# Clk2 (Secretory carrier-associated membrane protein), Rattus norvegicus

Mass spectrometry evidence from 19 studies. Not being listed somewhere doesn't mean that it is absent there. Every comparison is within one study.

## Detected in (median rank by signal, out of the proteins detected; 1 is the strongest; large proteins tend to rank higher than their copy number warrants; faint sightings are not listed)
- blood; #560 of 1400 (1 study)
- cerebellum molecular layer; #1100 of 5100 (1 study)
- PC12 cells; #980 of 3600 (1 study)
- cerebellar white matter; #1400 of 4900 (1 study)
- hippocampus; #1300 of 4000 (3 studies, 740 to 2400)
- Sertoli cells; #1500 of 4400 (1 study)
- NR8383 cells; #2000 of 6000 (1 study)
- liver; #1900 of 4700 (2 studies, 1500 to 2300)
- heart; #2300 of 6400 (3 studies, 2000 to 2600)
- kidney; #2100 of 4900 (2 studies, 1200 to 3100)
- thymus; #2000 of 3800 (1 study)
- primitive heart tube; #2800 of 7100 (1 study)
- heart primordium; #3000 of 7200 (1 study)
- neurointermediate lobe of pituitary; #3300 of 7400 (2 studies, 2900 to 3700)
- spinal cord; #3300 of 7100 (1 study)
- frontal cortex; #2800 of 4800 (1 study)
- spermatocytes; #2800 of 4300 (1 study)

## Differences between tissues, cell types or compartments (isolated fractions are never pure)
- Rattus norvegicus; brain vs liver: 1.6-fold higher (n=3)
- Rattus norvegicus INS-1E cells; nucleus vs total lysate: 12-fold higher (n=3)